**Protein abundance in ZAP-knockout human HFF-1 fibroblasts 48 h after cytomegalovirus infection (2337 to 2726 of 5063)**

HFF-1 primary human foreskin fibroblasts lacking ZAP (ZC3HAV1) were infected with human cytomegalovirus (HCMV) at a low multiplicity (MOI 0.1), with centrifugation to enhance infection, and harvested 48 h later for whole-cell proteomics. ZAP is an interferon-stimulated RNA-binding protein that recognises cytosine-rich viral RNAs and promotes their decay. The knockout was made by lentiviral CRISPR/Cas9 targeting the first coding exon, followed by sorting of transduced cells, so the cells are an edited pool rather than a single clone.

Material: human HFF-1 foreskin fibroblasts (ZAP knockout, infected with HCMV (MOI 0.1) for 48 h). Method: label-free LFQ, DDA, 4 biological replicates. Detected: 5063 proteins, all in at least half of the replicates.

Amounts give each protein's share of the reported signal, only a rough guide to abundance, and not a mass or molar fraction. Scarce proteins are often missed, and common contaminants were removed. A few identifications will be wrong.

2337. FAM50A: 40 ppm
2338. COX6A1: 40 ppm
2339. NDUFB3: 40 ppm
2340. GTF2F2: 40 ppm
2341. TBC1D23: 40 ppm
2342. LIMS1: 40 ppm
2343. GUK1: 40 ppm
2344. LUM: 40 ppm
2345. LMF2: 40 ppm
2346. PPIH: 40 ppm
2347. STX5: 40 ppm
2348. RRAGA/RRAGB: 40 ppm
2349. HACD2: 40 ppm
2350. NCAPG: 39 ppm
2351. DCTD: 39 ppm
2352. EMC3: 39 ppm
2353. PPAN: 39 ppm
2354. XPOT: 39 ppm
2355. TUBGCP2: 39 ppm
2356. CYP27A1: 39 ppm
2357. GPC1: 39 ppm
2358. STBD1: 39 ppm
2359. COG1: 39 ppm
2360. PAPOLA: 39 ppm
2361. NDUFS8: 39 ppm
2362. RFC4: 39 ppm
2363. MRPL49: 39 ppm
2364. IDUA: 39 ppm
2365. OGFR: 39 ppm
2366. CNOT9: 39 ppm
2367. LPCAT2: 39 ppm
2368. APOOL: 39 ppm
2369. AAK1: 39 ppm
2370. ASCC2: 39 ppm
2371. ALDH6A1: 39 ppm
2372. PPIF: 38 ppm
2373. NDUFB5: 38 ppm
2374. TNPO3: 38 ppm
2375. PDPR: 38 ppm
2376. NFS1: 38 ppm
2377. CLPB: 38 ppm
2378. COA3: 38 ppm
2379. PPIL1: 38 ppm
2380. RRP1: 38 ppm
2381. SLC39A14: 38 ppm
2382. CASK: 38 ppm
2383. PDE12: 38 ppm
2384. MRPS2: 38 ppm
2385. NDUFA4: 38 ppm
2386. RPA3: 38 ppm
2387. AP3S1: 38 ppm
2388. MICAL2: 38 ppm
2389. IRGQ: 38 ppm
2390. SMARCE1: 38 ppm
2391. KYAT3: 38 ppm
2392. CCDC9B: 38 ppm
2393. MIPEP: 38 ppm
2394. ARHGAP17: 38 ppm
2395. PPCS: 38 ppm
2396. MRPL16: 38 ppm
2397. ARHGEF17: 38 ppm
2398. TSG101: 38 ppm
2399. NOSIP: 38 ppm
2400. FBLL1: 37 ppm
2401. TRMT112: 37 ppm
2402. SEH1L: 37 ppm
2403. MRPS17: 37 ppm
2404. LOX: 37 ppm
2405. NAGA: 37 ppm
2406. UTP14A: 37 ppm
2407. NAA25: 37 ppm
2408. TMBIM6: 37 ppm
2409. MAPK14: 37 ppm
2410. COG3: 37 ppm
2411. MYG1: 37 ppm
2412. GLT8D2: 37 ppm
2413. PTP4A2: 37 ppm
2414. PSMD9: 37 ppm
2415. NIFK: 37 ppm
2416. SUPV3L1: 37 ppm
2417. MRPL38: 37 ppm
2418. TFAM: 37 ppm
2419. PUS7: 37 ppm
2420. ALAD: 37 ppm
2421. ANKRD13A: 37 ppm
2422. DNAJC9: 37 ppm
2423. HERC5: 37 ppm
2424. ARL3: 37 ppm
2425. IK: 37 ppm
2426. NEMF: 37 ppm
2427. TMED1: 37 ppm
2428. PRPSAP1: 37 ppm
2429. VPS11: 37 ppm
2430. DHX16: 37 ppm
2431. SIL1: 37 ppm
2432. EML4: 37 ppm
2433. ASAP1: 37 ppm
2434. NUMB: 37 ppm
2435. TIPRL: 37 ppm
2436. SAFB2: 37 ppm
2437. FOXK1: 36 ppm
2438. ARHGAP18: 36 ppm
2439. RRP9: 36 ppm
2440. MRPL43: 36 ppm
2441. MRPS34: 36 ppm
2442. CLCN7: 36 ppm
2443. PTGES2: 36 ppm
2444. UTP18: 36 ppm
2445. BCAR1: 36 ppm
2446. EMG1: 36 ppm
2447. FBN1: 36 ppm
2448. PPT1: 36 ppm
2449. SNX27: 36 ppm
2450. VWA8: 36 ppm
2451. DDX41: 36 ppm
2452. FIP1L1: 36 ppm
2453. CTTNBP2NL: 36 ppm
2454. CACNA2D1: 36 ppm
2455. BCCIP: 36 ppm
2456. IPO11: 36 ppm
2457. SNX5: 36 ppm
2458. TMEM205: 36 ppm
2459. RANBP6: 36 ppm
2460. ARMC9: 36 ppm
2461. CMBL: 36 ppm
2462. MMP1: 35 ppm
2463. RPF2: 35 ppm
2464. RAB27B: 35 ppm
2465. LARP7: 35 ppm
2466. SEPTIN8: 35 ppm
2467. FMR1: 35 ppm
2468. GFUS: 35 ppm
2469. USP47: 35 ppm
2470. GLRX5: 35 ppm
2471. PARP10: 35 ppm
2472. DPP9: 35 ppm
2473. SRSF5: 35 ppm
2474. IMP4: 35 ppm
2475. MTA1: 35 ppm
2476. DOCK10: 35 ppm
2477. RNF20: 35 ppm
2478. TMEM11: 35 ppm
2479. MPC2: 35 ppm
2480. RPAP3: 35 ppm
2481. PATL1: 35 ppm
2482. BICD2: 35 ppm
2483. PLEKHO2: 35 ppm
2484. APLP2: 35 ppm
2485. CLASP1: 35 ppm
2486. PIK3R4: 35 ppm
2487. BGN: 35 ppm
2488. CCDC22: 35 ppm
2489. EDC3: 35 ppm
2490. LYPLA2: 34 ppm
2491. AAAS: 34 ppm
2492. PUS1: 34 ppm
2493. MRPL27: 34 ppm
2494. PARN: 34 ppm
2495. MRPS31: 34 ppm
2496. NEDD8: 34 ppm
2497. LARP4: 34 ppm
2498. VPS16: 34 ppm
2499. RIF1: 34 ppm
2500. CCDC158: 34 ppm
2501. RBM10: 34 ppm
2502. EXOC6B: 34 ppm
2503. GLYR1: 34 ppm
2504. ENPP1: 34 ppm
2505. ZC3H4: 34 ppm
2506. RBFOX2: 34 ppm
2507. NUP43: 34 ppm
2508. CARS2: 34 ppm
2509. MAPKAPK2: 34 ppm
2510. WDR26: 34 ppm
2511. VIRMA: 34 ppm
2512. GCC2: 34 ppm
2513. POLR1C: 34 ppm
2514. CSNK1G3: 34 ppm
2515. PYM1: 34 ppm
2516. DHRS7B: 34 ppm
2517. CYBC1: 34 ppm
2518. EXOSC4: 34 ppm
2519. CBX5: 34 ppm
2520. SELENBP1: 34 ppm
2521. LRRC8A: 34 ppm
2522. RAB5A: 34 ppm
2523. AGRN: 33 ppm
2524. XPO5: 33 ppm
2525. SLC7A5: 33 ppm
2526. HSPB7: 33 ppm
2527. UBE4B: 33 ppm
2528. SCAMP2: 33 ppm
2529. ARAP1: 33 ppm
2530. MRPS5: 33 ppm
2531. MT-CO1: 33 ppm
2532. SAP18: 33 ppm
2533. CCDC93: 33 ppm
2534. PPP6R3: 33 ppm
2535. ACADSB: 33 ppm
2536. ICMT: 33 ppm
2537. ARID1A: 33 ppm
2538. AGA: 33 ppm
2539. LRRC40: 33 ppm
2540. SMPD4: 33 ppm
2541. FAF1: 33 ppm
2542. RPA2: 33 ppm
2543. PTK2: 33 ppm
2544. LYAR: 33 ppm
2545. POLR2E: 33 ppm
2546. GATAD2B: 33 ppm
2547. RNMT: 33 ppm
2548. ATL1: 33 ppm
2549. MRPS26: 33 ppm
2550. MRPL13: 33 ppm
2551. SCO1: 33 ppm
2552. ANKRD17: 33 ppm
2553. COG5: 33 ppm
2554. STRN4: 33 ppm
2555. GRAMD2B: 33 ppm
2556. PHLDB1: 33 ppm
2557. ME1: 33 ppm
2558. ARMT1: 33 ppm
2559. INPPL1: 33 ppm
2560. WASF2: 33 ppm
2561. GTF2F1: 33 ppm
2562. TEX264: 33 ppm
2563. CORO7/PAM16: 33 ppm
2564. RSAD2: 33 ppm
2565. PPP6C: 33 ppm
2566. MRRF: 33 ppm
2567. RTN1: 33 ppm
2568. ATG3: 33 ppm
2569. AXL: 33 ppm
2570. NGDN: 33 ppm
2571. DRG2: 33 ppm
2572. LANCL1: 33 ppm
2573. SORBS3: 32 ppm
2574. SNX12: 32 ppm
2575. ELP1: 32 ppm
2576. DAPK3: 32 ppm
2577. TM9SF1: 32 ppm
2578. MECP2: 32 ppm
2579. BLMH: 32 ppm
2580. FILIP1L: 32 ppm
2581. ANO6: 32 ppm
2582. RIOX2: 32 ppm
2583. NIP7: 32 ppm
2584. ADPRS: 32 ppm
2585. OSTF1: 32 ppm
2586. MRPL19: 32 ppm
2587. SCYL2: 32 ppm
2588. WDR11: 32 ppm
2589. SLC27A4: 32 ppm
2590. LARS2: 32 ppm
2591. JUP: 32 ppm
2592. SYVN1: 32 ppm
2593. TSR1: 32 ppm
2594. GPR107: 32 ppm
2595. PTGS2: 32 ppm
2596. ALDH3A2: 32 ppm
2597. SLAIN2: 32 ppm
2598. PHRF1: 32 ppm
2599. PGP: 32 ppm
2600. DAZAP1: 32 ppm
2601. EXOSC7: 32 ppm
2602. PSPH: 32 ppm
2603. VTI1B: 32 ppm
2604. UBXN4: 32 ppm
2605. CLPTM1L: 32 ppm
2606. GGCX: 31 ppm
2607. GNL2: 31 ppm
2608. BROX: 31 ppm
2609. MCMBP: 31 ppm
2610. EHHADH: 31 ppm
2611. MPHOSPH10: 31 ppm
2612. MED1: 31 ppm
2613. VBP1: 31 ppm
2614. MICALL1: 31 ppm
2615. UBA5: 31 ppm
2616. LARP4B: 31 ppm
2617. THUMPD1: 31 ppm
2618. CD276: 31 ppm
2619. ACBD5: 31 ppm
2620. IMPA1: 31 ppm
2621. TMEM106B: 31 ppm
2622. CCDC71L: 31 ppm
2623. NT5DC2: 31 ppm
2624. HAGH: 31 ppm
2625. CD248: 31 ppm
2626. MEMO1: 31 ppm
2627. WASH3P/WASH2P: 31 ppm
2628. HTATIP2: 31 ppm
2629. LGALS8: 31 ppm
2630. NCOA5: 31 ppm
2631. MRPL22: 31 ppm
2632. LPCAT3: 31 ppm
2633. DDR2: 31 ppm
2634. TOLLIP: 31 ppm
2635. ARMCX1: 31 ppm
2636. NOP14: 31 ppm
2637. PIGK: 31 ppm
2638. PCM1: 31 ppm
2639. ABCB7: 31 ppm
2640. CNOT3: 30 ppm
2641. STK3: 30 ppm
2642. INTS1: 30 ppm
2643. EML2: 30 ppm
2644. PTPRK: 30 ppm
2645. XRN1: 30 ppm
2646. NAXD: 30 ppm
2647. PPID: 30 ppm
2648. POTEE/POTEF: 30 ppm
2649. MOSPD2: 30 ppm
2650. OCC1: 30 ppm
2651. DBT: 30 ppm
2652. ARL8A: 30 ppm
2653. ARFGAP3: 30 ppm
2654. DPY19L1: 30 ppm
2655. ARFGAP2: 30 ppm
2656. STAG1: 30 ppm
2657. NHERF1: 30 ppm
2658. PPP1R8: 30 ppm
2659. AARS2: 30 ppm
2660. FTO: 30 ppm
2661. DERA: 30 ppm
2662. PTPN12: 30 ppm
2663. ITSN1: 30 ppm
2664. IKBKB: 30 ppm
2665. COMMD9: 30 ppm
2666. FHIP2A: 30 ppm
2667. WASL: 30 ppm
2668. KIF4A: 30 ppm
2669. MARK2: 30 ppm
2670. AGL: 30 ppm
2671. ITGB5: 30 ppm
2672. COG2: 30 ppm
2673. XAB2: 30 ppm
2674. GALNS: 30 ppm
2675. RAB11FIP1: 30 ppm
2676. VKORC1L1: 30 ppm
2677. HMBS: 30 ppm
2678. KIF2C: 30 ppm
2679. IMP3: 30 ppm
2680. GNL1: 30 ppm
2681. PDHX: 30 ppm
2682. NOTCH2: 30 ppm
2683. DUSP3: 30 ppm
2684. SLC25A10: 29 ppm
2685. RDH14: 29 ppm
2686. CDC27: 29 ppm
2687. IAH1: 29 ppm
2688. SORD: 29 ppm
2689. MINPP1: 29 ppm
2690. SNX17: 29 ppm
2691. LCLAT1: 29 ppm
2692. WDR46: 29 ppm
2693. SQLE: 29 ppm
2694. SLC33A1: 29 ppm
2695. MCCC1: 29 ppm
2696. FSTL1: 29 ppm
2697. TMEM245: 29 ppm
2698. CPQ: 29 ppm
2699. NELFB: 29 ppm
2700. MXRA8: 29 ppm
2701. LGMN: 29 ppm
2702. AQR: 29 ppm
2703. ROCK1: 29 ppm
2704. MPST: 29 ppm
2705. SDF2L1: 29 ppm
2706. DOCK1: 29 ppm
2707. TBCE: 29 ppm
2708. TOM1: 29 ppm
2709. LACTB2: 29 ppm
2710. TRRAP: 29 ppm
2711. CTDP1: 29 ppm
2712. SRPK1: 29 ppm
2713. CIT: 29 ppm
2714. LSM8: 29 ppm
2715. ISOC2: 29 ppm
2716. GOLM2: 29 ppm
2717. SLC39A7: 29 ppm
2718. TCF25: 29 ppm
2719. NF1: 29 ppm
2720. VPS13C: 29 ppm
2721. RAP2B: 29 ppm
2722. RABGAP1: 29 ppm
2723. MRPL45: 29 ppm
2724. RABGGTA: 29 ppm
2725. CASP3: 29 ppm
2726. MRPL50: 29 ppm